# rab13 Ras-related protein Rab-13, Danio rerio

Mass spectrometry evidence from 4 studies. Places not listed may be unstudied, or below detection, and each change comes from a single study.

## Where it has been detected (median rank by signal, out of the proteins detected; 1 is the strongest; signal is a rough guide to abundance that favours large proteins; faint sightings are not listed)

• retina: rank 720 of 1300 (1 study)
• embryo: rank 1800 of 7700 (1 study)
• larval trunk: rank 2700 of 6800 (1 study)
• PAC2 cells: rank 4200 of 6400 (1 study)